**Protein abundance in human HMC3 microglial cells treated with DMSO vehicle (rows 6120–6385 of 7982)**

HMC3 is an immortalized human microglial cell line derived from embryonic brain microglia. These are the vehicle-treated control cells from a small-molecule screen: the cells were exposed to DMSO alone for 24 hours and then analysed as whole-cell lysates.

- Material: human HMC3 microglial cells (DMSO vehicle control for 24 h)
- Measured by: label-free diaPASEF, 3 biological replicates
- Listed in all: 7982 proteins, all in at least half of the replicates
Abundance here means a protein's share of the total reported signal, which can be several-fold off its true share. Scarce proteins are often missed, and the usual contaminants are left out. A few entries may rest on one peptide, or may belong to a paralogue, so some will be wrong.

| Gene name | Accession | Description | Share (ppm) | Detected in |
| --- | --- | --- | --- | --- |
| SCYL2 | Q6P3W7 | SCY1-like protein 2 | 10 | 3/3 |
| FAM117B | Q6P1L5 | Protein FAM117B | 10 | 3/3 |
| UBE2Q1 | Q7Z7E8 | Ubiquitin-conjugating enzyme E2 Q1 | 10 | 3/3 |
| CLSTN1 | O94985 | Calsyntenin-1 | 10 | 3/3 |
| CEP41 | Q9BYV8 | Centrosomal protein of 41 kDa | 10 | 3/3 |
| SUSD5 | O60279 | Sushi domain-containing protein 5 | 10 | 3/3 |
| NUDCD3 | Q8IVD9 | NudC domain-containing protein 3 | 10 | 3/3 |
| UBR2 | Q8IWV8 | E3 ubiquitin-protein ligase UBR2 | 10 | 3/3 |
| DPAGT1 | Q9H3H5 | UDP-N-acetylglucosamine--dolichyl-phosphate N-acetylglucosaminephosphotransferase | 9.9 | 2/3 |
| GTPBP6 | O43824 | Putative GTP-binding protein 6 | 9.9 | 3/3 |
| PHF20 | Q9BVI0 | PHD finger protein 20 | 9.9 | 3/3 |
| ERICH5 | Q6P6B1 | Glutamate-rich protein 5 | 9.9 | 3/3 |
| MBOAT1 | Q6ZNC8 | Membrane-bound glycerophospholipid O-acyltransferase 1 | 9.9 | 3/3 |
| PDRG1 | Q9NUG6 | p53 and DNA damage-regulated protein 1 | 9.9 | 3/3 |
| SMAD2 | Q15796 | Mothers against decapentaplegic homolog 2 | 9.9 | 3/3 |
| LDAF1 | Q96B96 | Lipid droplet assembly factor 1 | 9.9 | 3/3 |
| KAT14 | Q9H8E8 | Cysteine-rich protein 2-binding protein | 9.9 | 3/3 |
| PHF12 | Q96QT6 | PHD finger protein 12 | 9.9 | 3/3 |
| METRN | Q9UJH8 | Meteorin | 9.9 | 3/3 |
| METTL2B | Q6P1Q9 | tRNA N(3)-cytidine methyltransferase METTL2B | 9.9 | 3/3 |
| DNAAF5 | Q86Y56 | Dynein axonemal assembly factor 5 | 9.9 | 3/3 |
| CEP68 | Q76N32 | Centrosomal protein of 68 kDa | 9.9 | 3/3 |
| IL10RB | Q08334 | Interleukin-10 receptor subunit beta | 9.9 | 2/3 |
| RBSN | Q9H1K0 | Rabenosyn-5 | 9.9 | 3/3 |
| DOCK1 | Q14185 | Dedicator of cytokinesis protein 1 | 9.9 | 3/3 |
| RHPN2 | Q8IUC4 | Rhophilin-2 | 9.9 | 3/3 |
| MBP | P02686 | Myelin basic protein | 9.9 | 3/3 |
| CCDC80 | Q76M96 | Coiled-coil domain-containing protein 80 | 9.9 | 3/3 |
| TNS3 | Q68CZ2 | Tensin-3 | 9.9 | 3/3 |
| DCAF16 | Q9NXF7 | DDB1- and CUL4-associated factor 16 | 9.9 | 3/3 |
| DENND11 | A4D1U4 | DENN domain-containing protein 11 | 9.9 | 3/3 |
| SLC26A11 | Q86WA9 | Sodium-independent sulfate anion transporter | 9.9 | 3/3 |
| C1QL4 | Q86Z23 | Complement C1q-like protein 4 | 9.8 | 3/3 |
| ZDHHC18 | Q9NUE0 | Palmitoyltransferase ZDHHC18 | 9.8 | 3/3 |
| CARS2 | Q9HA77 | Probable cysteine--tRNA ligase, mitochondrial | 9.8 | 3/3 |
| DHRS2 | Q13268 | Dehydrogenase/reductase SDR family member 2, mitochondrial | 9.8 | 3/3 |
| MBLAC2 | Q68D91 | Acyl-coenzyme A thioesterase MBLAC2 | 9.8 | 3/3 |
| ORC5 | O43913 | Origin recognition complex subunit 5 | 9.8 | 3/3 |
| AUH | Q13825 | Methylglutaconyl-CoA hydratase, mitochondrial | 9.8 | 3/3 |
| CELSR2 | Q9HCU4 | Cadherin EGF LAG seven-pass G-type receptor 2 | 9.8 | 3/3 |
| FRA10AC1 | Q70Z53 | Protein FRA10AC1 | 9.8 | 3/3 |
| SMARCAL1 | Q9NZC9 | SWI/SNF-related matrix-associated actin-dependent regulator of chromatin subfamily A-like protein 1 | 9.8 | 3/3 |
| CENATAC | Q86UT8 | Centrosomal AT-AC splicing factor | 9.8 | 3/3 |
| VAMP4 | O75379 | Vesicle-associated membrane protein 4 | 9.8 | 3/3 |
| SCAI | Q8N9R8 | Protein SCAI | 9.8 | 3/3 |
| SNX14 | Q9Y5W7 | Sorting nexin-14 | 9.8 | 3/3 |
| FGF1 | P05230 | Fibroblast growth factor 1 | 9.8 | 3/3 |
| VCPIP1 | Q96JH7 | Deubiquitinating protein VCPIP1 | 9.8 | 3/3 |
| PSME4 | Q14997 | Proteasome activator complex subunit 4 | 9.8 | 3/3 |
| CTNNAL1 | Q9UBT7 | Alpha-catulin | 9.8 | 3/3 |
| UTP23 | Q9BRU9 | rRNA-processing protein UTP23 homolog | 9.8 | 3/3 |
| MAPK9 | P45984 | Mitogen-activated protein kinase 9 | 9.7 | 3/3 |
| SMURF1 | Q9HCE7 | E3 ubiquitin-protein ligase SMURF1 | 9.7 | 3/3 |
| CHPT1 | Q8WUD6 | Cholinephosphotransferase 1 | 9.7 | 3/3 |
| OCM2/OCM | P0CE71 | Oncomodulin-2 | 9.7 | 3/3 |
| ZBTB2 | Q8N680 | Zinc finger and BTB domain-containing protein 2 | 9.7 | 3/3 |
| TPRG1L | Q5T0D9 | Tumor protein p63-regulated gene 1-like protein | 9.7 | 3/3 |
| KDM5B | Q9UGL1 | Lysine-specific demethylase 5B | 9.7 | 3/3 |
| GEMIN6 | Q8WXD5 | Gem-associated protein 6 | 9.7 | 3/3 |
| TIAM1 | Q13009 | Rho guanine nucleotide exchange factor TIAM1 | 9.7 | 3/3 |
| ANKIB1 | Q9P2G1 | Ankyrin repeat and IBR domain-containing protein 1 | 9.7 | 3/3 |
| VRTN | Q9H8Y1 | Vertnin | 9.7 | 3/3 |
| RHBDF2 | Q6PJF5 | Inactive rhomboid protein 2 | 9.7 | 3/3 |
| STARD13 | Q9Y3M8 | StAR-related lipid transfer protein 13 | 9.7 | 3/3 |
| JRKL | Q9Y4A0 | Jerky protein homolog-like | 9.7 | 3/3 |
| MCTP2 | Q6DN12 | Multiple C2 and transmembrane domain-containing protein 2 | 9.7 | 3/3 |
| ZFP69/ZNF148 | Q49AA0 | Zinc finger protein 69 homolog | 9.7 | 3/3 |
| PTPN13 | Q12923 | Tyrosine-protein phosphatase non-receptor type 13 | 9.7 | 3/3 |
| PSMB8 | P28062 | Proteasome subunit beta type-8 | 9.7 | 3/3 |
| PTPRK | Q15262 | Receptor-type tyrosine-protein phosphatase kappa | 9.6 | 3/3 |
| CDC42SE1 | Q9NRR8 | CDC42 small effector protein 1 | 9.6 | 3/3 |
| CORO7 | P57737 | Coronin-7 | 9.6 | 3/3 |
| RBBP8 | Q99708 | DNA endonuclease RBBP8 | 9.6 | 3/3 |
| CPTP | Q5TA50 | Ceramide-1-phosphate transfer protein | 9.6 | 3/3 |
| FBXO11 | Q86XK2 | F-box only protein 11 | 9.6 | 3/3 |
| POU3F3 | P20264 | POU domain, class 3, transcription factor 3 | 9.6 | 3/3 |
| ZNF580 | Q9UK33 | Zinc finger protein 580 | 9.6 | 3/3 |
| ADGRG6 | Q86SQ4 | Adhesion G-protein coupled receptor G6 | 9.6 | 3/3 |
| FAM241A | Q8N8J7 | Uncharacterized protein FAM241A | 9.6 | 3/3 |
| INO80 | Q9ULG1 | Chromatin-remodeling ATPase INO80 | 9.6 | 3/3 |
| MAPKAPK2 | P49137 | MAP kinase-activated protein kinase 2 | 9.6 | 3/3 |
| CDC6 | Q99741 | Cell division control protein 6 homolog | 9.6 | 3/3 |
| GPN2 | Q9H9Y4 | GPN-loop GTPase 2 | 9.6 | 3/3 |
| OPHN1 | O60890 | Oligophrenin-1 | 9.6 | 3/3 |
| RMDN2 | Q96LZ7 | Regulator of microtubule dynamics protein 2 | 9.6 | 3/3 |
| ASPM | Q8IZT6 | Abnormal spindle-like microcephaly-associated protein | 9.6 | 3/3 |
| KIF18A | Q8NI77 | Kinesin-like protein KIF18A | 9.6 | 3/3 |
| TRAPPC6B | Q86SZ2 | Trafficking protein particle complex subunit 6B | 9.6 | 3/3 |
| TTC14 | Q96N46 | Tetratricopeptide repeat protein 14 | 9.6 | 3/3 |
| KEAP1 | Q14145 | Kelch-like ECH-associated protein 1 | 9.6 | 3/3 |
| SLC25A28 | Q96A46 | Mitoferrin-2 | 9.6 | 3/3 |
| FANCD2 | Q9BXW9 | Fanconi anemia group D2 protein | 9.6 | 3/3 |
| SMG5 | Q9UPR3 | Nonsense-mediated mRNA decay factor SMG5 | 9.6 | 3/3 |
| IRF2 | P14316 | Interferon regulatory factor 2 | 9.6 | 3/3 |
| DNLZ | Q5SXM8 | DNL-type zinc finger protein | 9.6 | 3/3 |
| DENND2B | P78524 | DENN domain-containing protein 2B | 9.5 | 3/3 |
| OXR1 | Q8N573 | Oxidation resistance protein 1 | 9.5 | 3/3 |
| ATRIP | Q8WXE1 | ATR-interacting protein | 9.5 | 3/3 |
| UBN1 | Q9NPG3 | Ubinuclein-1 | 9.5 | 3/3 |
| MT-CO3 | P00414 | Cytochrome c oxidase subunit 3 | 9.5 | 3/3 |
| KCTD18 | Q6PI47 | BTB/POZ domain-containing protein KCTD18 | 9.5 | 3/3 |
| ELP3 | Q9H9T3 | Elongator complex protein 3 | 9.5 | 3/3 |
| EXT1 | Q16394 | Exostosin-1 | 9.5 | 3/3 |
| CRYBG3 | Q68DQ2 | Very large A-kinase anchor protein | 9.5 | 3/3 |
| COG7 | P83436 | Conserved oligomeric Golgi complex subunit 7 | 9.5 | 3/3 |
| ENTPD7 | Q9NQZ7 | Ectonucleoside triphosphate diphosphohydrolase 7 | 9.5 | 3/3 |
| TBC1D5 | Q92609 | TBC1 domain family member 5 | 9.5 | 3/3 |
| ANKRD52 | Q8NB46 | Serine/threonine-protein phosphatase 6 regulatory ankyrin repeat subunit C | 9.5 | 3/3 |
| MIER2 | Q8N344 | Mesoderm induction early response protein 2 | 9.5 | 3/3 |
| STK16 | O75716 | Serine/threonine-protein kinase 16 | 9.5 | 3/3 |
| METTL13 | Q8N6R0 | eEF1A lysine and N-terminal methyltransferase | 9.5 | 3/3 |
| PTPRG | P23470 | Receptor-type tyrosine-protein phosphatase gamma | 9.5 | 3/3 |
| POLK | Q9UBT6 | DNA polymerase kappa | 9.5 | 3/3 |
| THUMPD3 | Q9BV44 | tRNA (guanine(6)-N(2))-methyltransferase THUMP3 | 9.5 | 3/3 |
| L1RE1 | Q9UN81 | LINE-1 retrotransposable element ORF1 protein | 9.5 | 3/3 |
| DYNC2I2 | Q96EX3 | Cytoplasmic dynein 2 intermediate chain 2 | 9.5 | 3/3 |
| RIN1 | Q13671 | Ras and Rab interactor 1 | 9.4 | 3/3 |
| IQSEC1 | Q6DN90 | IQ motif and SEC7 domain-containing protein 1 | 9.4 | 3/3 |
| CHML | P26374 | Rab proteins geranylgeranyltransferase component A 2 | 9.4 | 3/3 |
| STXBP4 | Q6ZWJ1 | Syntaxin-binding protein 4 | 9.4 | 3/3 |
| PIP4P2 | Q8N4L2 | Type 2 phosphatidylinositol 4,5-bisphosphate 4-phosphatase | 9.4 | 3/3 |
| ING1 | Q9UK53 | Inhibitor of growth protein 1 | 9.4 | 3/3 |
| NEU3 | Q9UQ49 | Sialidase-3 | 9.4 | 3/3 |
| MCUB | Q9NWR8 | Calcium uniporter regulatory subunit MCUb, mitochondrial | 9.4 | 3/3 |
| GLI2 | P10070 | Zinc finger protein GLI2 | 9.4 | 3/3 |
| BFAR | Q9NZS9 | Bifunctional apoptosis regulator | 9.4 | 3/3 |
| C1orf43 | Q9BWL3 | Protein C1orf43 | 9.4 | 3/3 |
| E2F1 | Q01094 | Transcription factor E2F1 | 9.4 | 3/3 |
| TFDP1 | Q14186 | Transcription factor Dp-1 | 9.4 | 3/3 |
| GEMIN7 | Q9H840 | Gem-associated protein 7 | 9.4 | 3/3 |
| FAM107B | Q9H098 | Protein FAM107B | 9.4 | 3/3 |
| FOSB | P53539 | Protein FosB | 9.4 | 3/3 |
| GCLC | P48506 | Glutamate--cysteine ligase catalytic subunit | 9.3 | 3/3 |
| FAM133B/FAM133A | Q5BKY9 | Protein FAM133B | 9.3 | 3/3 |
| LATS2 | Q9NRM7 | Serine/threonine-protein kinase LATS2 | 9.3 | 3/3 |
| EHBP1L1 | Q8N3D4 | EH domain-binding protein 1-like protein 1 | 9.3 | 3/3 |
| FOXRED2 | Q8IWF2 | FAD-dependent oxidoreductase domain-containing protein 2 | 9.3 | 3/3 |
| RGPD5 | Q99666 | RANBP2-like and GRIP domain-containing protein 5/6 | 9.3 | 3/3 |
| SCRN3 | Q0VDG4 | Secernin-3 | 9.3 | 3/3 |
| SUV39H1 | O43463 | Histone-lysine N-methyltransferase SUV39H1 | 9.3 | 3/3 |
| CDS2 | O95674 | Phosphatidate cytidylyltransferase 2 | 9.3 | 3/3 |
| RSPRY1 | Q96DX4 | RING finger and SPRY domain-containing protein 1 | 9.3 | 3/3 |
| DNAJC6 | O75061 | Auxilin | 9.3 | 3/3 |
| ETFRF1 | Q6IPR1 | Electron transfer flavoprotein regulatory factor 1 | 9.3 | 3/3 |
| CALCOCO1 | Q9P1Z2 | Calcium-binding and coiled-coil domain-containing protein 1 | 9.3 | 3/3 |
| COG8 | Q96MW5 | Conserved oligomeric Golgi complex subunit 8 | 9.3 | 3/3 |
| NEMF | O60524 | Ribosome quality control complex subunit NEMF | 9.3 | 3/3 |
| ZFYVE19 | Q96K21 | Abscission/NoCut checkpoint regulator | 9.3 | 3/3 |
| RPAP1 | Q9BWH6 | RNA polymerase II-associated protein 1 | 9.3 | 3/3 |
| MOCS3 | O95396 | Adenylyltransferase and sulfurtransferase MOCS3 | 9.3 | 3/3 |
| GPBP1 | Q86WP2 | Vasculin | 9.3 | 3/3 |
| DERL2 | Q9GZP9 | Derlin-2 | 9.3 | 3/3 |
| NAPRT | Q6XQN6 | Nicotinate phosphoribosyltransferase | 9.3 | 3/3 |
| COA1 | Q9GZY4 | Cytochrome c oxidase assembly factor 1 homolog | 9.3 | 3/3 |
| POMP | Q9Y244 | Proteasome maturation protein | 9.3 | 3/3 |
| PWWP3A | Q2TAK8 | PWWP domain-containing DNA repair factor 3A | 9.2 | 3/3 |
| BCOR | Q6W2J9 | BCL-6 corepressor | 9.2 | 3/3 |
| HSPA12A | O43301 | Heat shock 70 kDa protein 12A | 9.2 | 3/3 |
| LIMS2 | Q7Z4I7 | LIM and senescent cell antigen-like-containing domain protein 2 | 9.2 | 3/3 |
| ZDHHC20 | Q5W0Z9 | Palmitoyltransferase ZDHHC20 | 9.2 | 3/3 |
| KDM4B | O94953 | Lysine-specific demethylase 4B | 9.2 | 3/3 |
| DDX55 | Q8NHQ9 | ATP-dependent RNA helicase DDX55 | 9.2 | 3/3 |
| SLC35A2 | P78381 | UDP-galactose translocator | 9.2 | 3/3 |
| BECN1 | Q14457 | Beclin-1 | 9.2 | 3/3 |
| PRKD2 | Q9BZL6 | Serine/threonine-protein kinase D2 | 9.2 | 3/3 |
| DVL3 | Q92997 | Segment polarity protein dishevelled homolog DVL-3 | 9.2 | 3/3 |
| ATXN1L | P0C7T5 | Ataxin-1-like | 9.2 | 3/3 |
| TRMT61B | Q9BVS5 | tRNA (adenine(58)-N(1))-methyltransferase, mitochondrial | 9.2 | 3/3 |
| PNPLA2 | Q96AD5 | Patatin-like phospholipase domain-containing protein 2 | 9.2 | 3/3 |
| DHRS11 | Q6UWP2 | Dehydrogenase/reductase SDR family member 11 | 9.2 | 3/3 |
| MGRN1 | O60291 | E3 ubiquitin-protein ligase MGRN1 | 9.2 | 3/3 |
| MTARC2 | Q969Z3 | Mitochondrial amidoxime reducing component 2 | 9.2 | 3/3 |
| ZNF597 | Q96LX8 | Zinc finger protein 597 | 9.1 | 3/3 |
| AMDHD2 | Q9Y303 | N-acetylglucosamine-6-phosphate deacetylase | 9.1 | 3/3 |
| HMGCR | P04035 | 3-hydroxy-3-methylglutaryl-coenzyme A reductase | 9.1 | 3/3 |
| MCRS1 | Q96EZ8 | Microspherule protein 1 | 9.1 | 3/3 |
| RPUSD2 | Q8IZ73 | Pseudouridylate synthase RPUSD2 | 9.1 | 3/3 |
| SUPT20H | Q8NEM7 | Transcription factor SPT20 homolog | 9.1 | 3/3 |
| PSMB9 | P28065 | Proteasome subunit beta type-9 | 9.1 | 3/3 |
| RNF121 | Q9H920 | E3 ubiquitin ligase RNF121 | 9.1 | 3/3 |
| SIRT6 | Q8N6T7 | NAD-dependent protein deacylase sirtuin-6 | 9.1 | 3/3 |
| SLC9A7 | Q96T83 | Sodium/hydrogen exchanger 7 | 9.1 | 3/3 |
| HELZ2 | Q9BYK8 | 3'-5' exoribonuclease HELZ2 | 9.1 | 3/3 |
| NR2C2AP | Q86WQ0 | Nuclear receptor 2C2-associated protein | 9.1 | 3/3 |
| ECD | O95905 | Protein ecdysoneless homolog | 9.1 | 3/3 |
| SENP7 | Q9BQF6 | Sentrin-specific protease 7 | 9.1 | 3/3 |
| RASA4B/RASA4 | C9J798 | Ras GTPase-activating protein 4B | 9.1 | 3/3 |
| SAMD4B | Q5PRF9 | Protein Smaug homolog 2 | 9.1 | 3/3 |
| ARHGAP18 | Q8N392 | Rho GTPase-activating protein 18 | 9.1 | 3/3 |
| PRPF39 | Q86UA1 | Pre-mRNA-processing factor 39 | 9.1 | 3/3 |
| GFPT2/GFPT1 | O94808 | Glutamine--fructose-6-phosphate aminotransferase [isomerizing] 2 | 9.1 | 3/3 |
| MMADHC | Q9H3L0 | Cobalamin trafficking protein CblD | 9.1 | 3/3 |
| PHC1 | P78364 | Polyhomeotic-like protein 1 | 9 | 3/3 |
| B9D1 | Q9UPM9 | B9 domain-containing protein 1 | 9 | 3/3 |
| PDLIM3 | Q53GG5 | PDZ and LIM domain protein 3 | 9 | 3/3 |
| ARRB1 | P49407 | Beta-arrestin-1 | 9 | 3/3 |
| MPC2 | O95563 | Mitochondrial pyruvate carrier 2 | 9 | 3/3 |
| SPATA33 | Q96N06 | Spermatogenesis-associated protein 33 | 9 | 3/3 |
| SPICE1 | Q8N0Z3 | Spindle and centriole-associated protein 1 | 9 | 3/3 |
| CERS4 | Q9HA82 | Ceramide synthase 4 | 9 | 3/3 |
| SH3BP5 | O60239 | SH3 domain-binding protein 5 | 9 | 3/3 |
| HAUS1 | Q96CS2 | HAUS augmin-like complex subunit 1 | 9 | 3/3 |
| MND1 | Q9BWT6 | Meiotic nuclear division protein 1 homolog | 8.9 | 3/3 |
| ARHGAP23 | Q9P227 | Rho GTPase-activating protein 23 | 8.9 | 3/3 |
| AKAP13 | Q12802 | A-kinase anchor protein 13 | 8.9 | 3/3 |
| RNF41 | Q9H4P4 | E3 ubiquitin-protein ligase NRDP1 | 8.9 | 3/3 |
| GLRX | P35754 | Glutaredoxin-1 | 8.9 | 3/3 |
| MZT1 | Q08AG7 | Mitotic-spindle organizing protein 1 | 8.9 | 3/3 |
| ATR | Q13535 | Serine/threonine-protein kinase ATR | 8.9 | 3/3 |
| CEP57 | Q86XR8 | Centrosomal protein of 57 kDa | 8.9 | 3/3 |
| NDST1 | P52848 | Bifunctional heparan sulfate N-deacetylase/N-sulfotransferase 1 | 8.9 | 3/3 |
| SERINC3 | Q13530 | Serine incorporator 3 | 8.9 | 3/3 |
| ATP1A3/ATP1A2 | P13637 | Sodium/potassium-transporting ATPase subunit alpha-3 | 8.9 | 3/3 |
| TWNK | Q96RR1 | Twinkle mtDNA helicase | 8.9 | 3/3 |
| CYP2U1 | Q7Z449 | Cytochrome P450 2U1 | 8.9 | 3/3 |
| C2CD3 | Q4AC94 | C2 domain-containing protein 3 | 8.9 | 3/3 |
| RFXAP | O00287 | Regulatory factor X-associated protein | 8.9 | 3/3 |
| NFX1 | Q12986 | Transcriptional repressor NF-X1 | 8.9 | 3/3 |
| LIAS | O43766 | Lipoyl synthase, mitochondrial | 8.9 | 3/3 |
| CEP135 | Q66GS9 | Centrosomal protein of 135 kDa | 8.9 | 3/3 |
| PPTC7 | Q8NI37 | Protein phosphatase PTC7 homolog | 8.9 | 3/3 |
| E2F3 | O00716 | Transcription factor E2F3 | 8.9 | 3/3 |
| GSE1 | Q14687 | Genetic suppressor element 1 | 8.9 | 3/3 |
| CCZ1B/CCZ1 | P86790 | Vacuolar fusion protein CCZ1 homolog B | 8.8 | 3/3 |
| CIB1 | Q99828 | Calcium and integrin-binding protein 1 | 8.8 | 3/3 |
| CBARP | Q8N350 | Voltage-dependent calcium channel beta subunit-associated regulatory protein | 8.8 | 3/3 |
| SKA3 | Q8IX90 | Spindle and kinetochore-associated protein 3 | 8.8 | 3/3 |
| LANCL1 | O43813 | Glutathione S-transferase LANCL1 | 8.8 | 3/3 |
| LETMD1 | Q6P1Q0 | LETM1 domain-containing protein 1 | 8.8 | 3/3 |
| DLG5 | Q8TDM6 | Disks large homolog 5 | 8.8 | 3/3 |
| ARIH1 | Q9Y4X5 | E3 ubiquitin-protein ligase ARIH1 | 8.8 | 3/3 |
| CDK11A | Q9UQ88 | Cyclin-dependent kinase 11A | 8.8 | 3/3 |
| PSMG4 | Q5JS54 | Proteasome assembly chaperone 4 | 8.8 | 3/3 |
| PYGO2 | Q9BRQ0 | Pygopus homolog 2 | 8.8 | 3/3 |
| MEX3B | Q6ZN04 | RNA-binding protein MEX3B | 8.8 | 3/3 |
| SS18L1 | O75177 | Calcium-responsive transactivator | 8.8 | 3/3 |
| SECISBP2 | Q96T21 | Selenocysteine insertion sequence-binding protein 2 | 8.8 | 3/3 |
| PPM1D | O15297 | Protein phosphatase 1D | 8.8 | 3/3 |
| SIX4 | Q9UIU6 | Homeobox protein SIX4 | 8.7 | 3/3 |
| ARFGEF1 | Q9Y6D6 | Brefeldin A-inhibited guanine nucleotide-exchange protein 1 | 8.7 | 3/3 |
| TSPAN15 | O95858 | Tetraspanin-15 | 8.7 | 3/3 |
| PPP2R5B | Q15173 | Serine/threonine-protein phosphatase 2A 56 kDa regulatory subunit beta isoform | 8.7 | 3/3 |
| ST3GAL2 | Q16842 | CMP-N-acetylneuraminate-beta-galactosamide-alpha-2,3-sialyltransferase 2 | 8.7 | 3/3 |
| SNX13 | Q9Y5W8 | Sorting nexin-13 | 8.7 | 3/3 |
| MGLL | Q99685 | Monoglyceride lipase | 8.7 | 3/3 |
| RAF1/ARAF | P04049 | RAF proto-oncogene serine/threonine-protein kinase | 8.7 | 3/3 |
| TCP11L2 | Q8N4U5 | T-complex protein 11-like protein 2 | 8.7 | 2/3 |
| PXYLP1 | Q8TE99 | 2-phosphoxylose phosphatase 1 | 8.7 | 3/3 |
| SPAST | Q9UBP0 | Spastin | 8.7 | 3/3 |
| HMGCS1 | Q01581 | Hydroxymethylglutaryl-CoA synthase, cytoplasmic | 8.7 | 3/3 |
| MPV17L2 | Q567V2 | Mpv17-like protein 2 | 8.7 | 3/3 |
| MTMR6 | Q9Y217 | Phosphatidylinositol-3,5-bisphosphate 3-phosphatase MTMR6 | 8.7 | 3/3 |
| SLC15A4 | Q8N697 | Solute carrier family 15 member 4 | 8.7 | 3/3 |
| NFATC4 | Q14934 | Nuclear factor of activated T-cells, cytoplasmic 4 | 8.7 | 3/3 |
| CDKN2C | P42773 | Cyclin-dependent kinase 4 inhibitor C | 8.7 | 3/3 |
| SAMD4A | Q9UPU9 | Protein Smaug homolog 1 | 8.7 | 3/3 |
| POLE4 | Q9NR33 | DNA polymerase epsilon subunit 4 | 8.7 | 3/3 |
| PPP4R1 | Q8TF05 | Serine/threonine-protein phosphatase 4 regulatory subunit 1 | 8.7 | 3/3 |
| NQO1 | P15559 | NAD(P)H dehydrogenase [quinone] 1 | 8.7 | 3/3 |
| IFIT1 | P09914 | Antiviral innate immune response effector IFIT1 | 8.7 | 3/3 |
| CHD7 | Q9P2D1 | Chromodomain-helicase-DNA-binding protein 7 | 8.6 | 3/3 |
| SPG11 | Q96JI7 | Spatacsin | 8.6 | 3/3 |
| SLC25A44 | Q96H78 | Solute carrier family 25 member 44 | 8.6 | 3/3 |
| SIDT2 | Q8NBJ9 | SID1 transmembrane family member 2 | 8.6 | 3/3 |
| ADO | Q96SZ5 | 2-aminoethanethiol dioxygenase | 8.6 | 3/3 |
| DOP1B | Q9Y3R5 | Protein DOP1B | 8.6 | 3/3 |